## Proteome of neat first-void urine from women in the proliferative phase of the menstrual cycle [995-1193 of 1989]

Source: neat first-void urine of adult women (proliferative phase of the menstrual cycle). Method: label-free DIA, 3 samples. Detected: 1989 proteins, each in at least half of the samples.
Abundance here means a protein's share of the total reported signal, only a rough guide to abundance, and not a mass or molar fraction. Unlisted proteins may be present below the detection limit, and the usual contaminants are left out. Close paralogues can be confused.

gene	name	amount (ppm)
PHPT1	14 kDa phosphohistidine phosphatase	33
PFN2	Profilin-2	33
DNPH1	5-hydroxymethyl-dUMP N-hydrolase	33
NRP1	Neuropilin-1	33
CADM2	Cell adhesion molecule 2	33
RHOA	Transforming protein RhoA	33
PSAT1	Phosphoserine aminotransferase	33
CRIM1	Cysteine-rich motor neuron 1 protein	33
BBOX1	Gamma-butyrobetaine dioxygenase	33
SNED1	Sushi, nidogen and EGF-like domain-containing protein 1	33
CDH19	Cadherin-19	33
TXNDC5	Thioredoxin domain-containing protein 5	33
CA12	Carbonic anhydrase 12	33
CRTAC1	Cartilage acidic protein 1	33
CAPZA1	F-actin-capping protein subunit alpha-1	32
MMP7	Matrilysin	32
CAPN1	Calpain-1 catalytic subunit	32
RAB7A	Ras-related protein Rab-7a	32
ADAMTSL2	ADAMTS-like protein 2	32
PDCD6	Programmed cell death protein 6	32
PCDH19	Protocadherin-19	32
ELANE	Neutrophil elastase	32
CTSS	Cathepsin S	32
RPS2	Small ribosomal subunit protein uS5	32
TICAM2/TMED7	TIR domain-containing adapter molecule 2	31
CD163	Scavenger receptor cysteine-rich type 1 protein M130	31
TNFRSF11A	Tumor necrosis factor receptor superfamily member 11A	31
ERP44	Endoplasmic reticulum resident protein 44	31
KL	Klotho	31
HSPE1	10 kDa heat shock protein, mitochondrial	31
RAB35	Ras-related protein Rab-35	31
BAIAP2	BAR/IMD domain-containing adapter protein 2	31
ADGRE5	Adhesion G protein-coupled receptor E5	31
SPOCK2	Testican-2	31
ARPC4	Actin-related protein 2/3 complex subunit 4	31
MYO1C	Unconventional myosin-Ic	31
PLXND1	Plexin-D1	31
EPS8L1	Epidermal growth factor receptor kinase substrate 8-like protein 1	31
PDXK	Pyridoxal kinase	31
FTL	Ferritin light chain	31
RBBP9	Serine hydrolase RBBP9	31
GSS	Glutathione synthetase	31
CLPS	Colipase	30
SLC25A5	ADP/ATP translocase 2	30
NRXN3	Neurexin-3	30
CA4	Carbonic anhydrase 4	30
TMEM132A	Transmembrane protein 132A	30
C2	Complement C2	30
KRT8	Keratin, type II cytoskeletal 8	30
CPNE3	Copine-3	30
IGLV3-27	Immunoglobulin lambda variable 3-27	30
CPXM2	Inactive carboxypeptidase-like protein X2	30
LMNA	Prelamin-A/C	30
MYO1D	Unconventional myosin-Id	30
ST3GAL6	Type 2 lactosamine alpha-2,3-sialyltransferase	29
AZU1	Azurocidin	29
DSTN	Destrin	29
S100A4	Protein S100-A4	29
PCBD1	Pterin-4-alpha-carbinolamine dehydratase	29
HS6ST2	Heparan-sulfate 6-O-sulfotransferase 2	29
CCT6A	T-complex protein 1 subunit zeta	29
FGFBP2	Fibroblast growth factor-binding protein 2	29
MAN2A1	Alpha-mannosidase 2	29
CDH17	Cadherin-17	29
MSRA	Mitochondrial peptide methionine sulfoxide reductase	29
CD200	OX-2 membrane glycoprotein	29
PCYOX1	Prenylcysteine oxidase 1	29
ASRGL1	Isoaspartyl peptidase/L-asparaginase	28
CR1	Complement receptor type 1	28
LRP3	Low-density lipoprotein receptor-related protein 3	28
NAP1L4	Nucleosome assembly protein 1-like 4	28
RNH1	Ribonuclease inhibitor	28
KRT18	Keratin, type I cytoskeletal 18	28
SIGLEC1	Sialoadhesin	28
SLC23A1	Solute carrier family 23 member 1	28
RPL4	Large ribosomal subunit protein uL4	28
EPS8	Epidermal growth factor receptor kinase substrate 8	28
CRYAB	Alpha-crystallin B chain	28
PPT1	Palmitoyl-protein thioesterase 1	28
ACTR3	Actin-related protein 3	28
QDPR	Dihydropteridine reductase	28
IGKV1D-8	Immunoglobulin kappa variable 1D-8	28
LYPD1	Ly6/PLAUR domain-containing protein 1	28
FLOT1	Flotillin-1	28
HSPA2	Heat shock-related 70 kDa protein 2	28
LCP1	Plastin-2	28
SERPINB2	Plasminogen activator inhibitor 2	28
ANO6	Anoctamin-6	28
CAB39	Calcium-binding protein 39	28
CALU	Calumenin	28
RAB14	Ras-related protein Rab-14	28
COL4A1	Collagen alpha-1(IV) chain	28
ICAM3	Intercellular adhesion molecule 3	28
VDAC2	Non-selective voltage-gated ion channel VDAC2	28
AK1	Adenylate kinase isoenzyme 1	28
LPL	Lipoprotein lipase	28
PODXL2	Podocalyxin-like protein 2	27
ATP6V1E1	V-type proton ATPase subunit E 1	27
CRABP2	Cellular retinoic acid-binding protein 2	27
EXTL2	Exostosin-like 2	27
ANGPTL1	Angiopoietin-related protein 1	27
HPN	Serine protease hepsin	27
HPGD	15-hydroxyprostaglandin dehydrogenase [NAD(+)]	27
PRKCSH	Glucosidase 2 subunit beta	27
CCT8	T-complex protein 1 subunit theta	27
IL2RA	Interleukin-2 receptor subunit alpha	27
CAP1	Adenylyl cyclase-associated protein 1	27
LAMA4	Laminin subunit alpha-4	27
CFHR4	Complement factor H-related protein 4	27
H1-5	Histone H1.5	27
SORD	Sorbitol dehydrogenase	27
MAN1C1	Mannosyl-oligosaccharide 1,2-alpha-mannosidase IC	27
SLITRK1	SLIT and NTRK-like protein 1	27
SUOX	Sulfite oxidase, mitochondrial	27
EHD1	EH domain-containing protein 1	27
ADAM9	Disintegrin and metalloproteinase domain-containing protein 9	27
TMEM106B	Transmembrane protein 106B	26
F12	Coagulation factor XII	26
TPM4	Tropomyosin alpha-4 chain	26
SMPDL3A	Cyclic GMP-AMP phosphodiesterase SMPDL3A	26
PDGFD	Platelet-derived growth factor D	26
PCBP1	Poly(rC)-binding protein 1	26
KREMEN1	Kremen protein 1	26
ERO1A	ERO1-like protein alpha	26
PPIC	Peptidyl-prolyl cis-trans isomerase C	26
OMD	Osteomodulin	26
SLC27A2	Long-chain fatty acid transport protein 2	26
SCNN1A	Epithelial sodium channel subunit alpha	26
SH3GL1	Endophilin-A2	26
UFD1	Ubiquitin recognition factor in ER-associated degradation protein 1	26
AKR1B10	Aldo-keto reductase family 1 member B10	26
TNR	Tenascin-R	26
STAB2	Stabilin-2	26
CPNE8	Copine-8	26
LRIG3	Leucine-rich repeats and immunoglobulin-like domains protein 3	26
NCR3LG1	Natural cytotoxicity triggering receptor 3 ligand 1	26
ARL3	ADP-ribosylation factor-like protein 3	26
GNA13	Guanine nucleotide-binding protein subunit alpha-13	26
PAFAH1B2	Platelet-activating factor acetylhydrolase IB subunit alpha2	26
C6orf132	Uncharacterized protein C6orf132	26
PTPRO	Receptor-type tyrosine-protein phosphatase O	26
CD46	Membrane cofactor protein	26
CEACAM7	Cell adhesion molecule CEACAM7	26
NAAA	N-acylethanolamine-hydrolyzing acid amidase	25
MPZL1	Myelin protein zero-like protein 1	25
ATP6V0D1	V-type proton ATPase subunit d 1	25
LAMC2	Laminin subunit gamma-2	25
C4BPA	C4b-binding protein alpha chain	25
PSMA7	Proteasome subunit alpha type-7	25
PTPRM	Receptor-type tyrosine-protein phosphatase mu	25
ABI3BP	Target of Nesh-SH3	25
YES1	Tyrosine-protein kinase Yes	25
CADM3	Cell adhesion molecule 3	25
IQGAP1	Ras GTPase-activating-like protein IQGAP1	25
CDH15	Cadherin-15	25
UEVLD	Ubiquitin-conjugating enzyme E2 variant 3	25
ITGB1	Integrin beta-1	24
BID	BH3-interacting domain death agonist	24
BHMT2	S-methylmethionine--homocysteine S-methyltransferase BHMT2	24
EPCAM	Epithelial cell adhesion molecule	24
PGRMC1	Membrane-associated progesterone receptor component 1	24
RNASE7	Ribonuclease 7	24
CEACAM5	Cell adhesion molecule CEACAM5	24
LHB	Lutropin subunit beta	24
HLA-A	HLA class I histocompatibility antigen, A alpha chain	24
RAD23B	UV excision repair protein RAD23 homolog B	24
SLC36A2	Proton-coupled amino acid transporter 2	24
GSR	Glutathione reductase, mitochondrial	24
CTSV	Cathepsin L2	24
NME2	Nucleoside diphosphate kinase B	24
TPST2	Protein-tyrosine sulfotransferase 2	24
SLC5A2	Sodium/glucose cotransporter 2	24
IGFBP4	Insulin-like growth factor-binding protein 4	24
CAPNS1	Calpain small subunit 1	24
MEGF9	Multiple epidermal growth factor-like domains protein 9	24
BLVRB	Flavin reductase (NADPH)	24
PCDH12	Protocadherin-12	23
TMEM192	Transmembrane protein 192	23
PCK1	Phosphoenolpyruvate carboxykinase, cytosolic [GTP]	23
FKBP1A	Peptidyl-prolyl cis-trans isomerase FKBP1A	23
CCT7	T-complex protein 1 subunit eta	23
PCDHB5	Protocadherin beta-5	23
IGKV1-16	Immunoglobulin kappa variable 1-16	23
RTN4RL1	Reticulon-4 receptor-like 1	23
ADIRF	Adipogenesis regulatory factor	23
GP1BA	Platelet glycoprotein Ib alpha chain	23
HNMT	Histamine N-methyltransferase	23
KHSRP	Far upstream element-binding protein 2	23
SLC26A4	Pendrin	23
DDI2	Protein DDI1 homolog 2	23
DNM2	Dynamin-2	23
RPS6	Small ribosomal subunit protein eS6	23
CRYZ	Quinone oxidoreductase	23
CRISP2	Cysteine-rich secretory protein 2	23
TGFBR3	Transforming growth factor beta receptor type 3	23
RTN4R	Reticulon-4 receptor	23
CAPS	Calcyphosin	23
LTBR	Tumor necrosis factor receptor superfamily member 3	23
KIRREL2	Kin of IRRE-like protein 2	23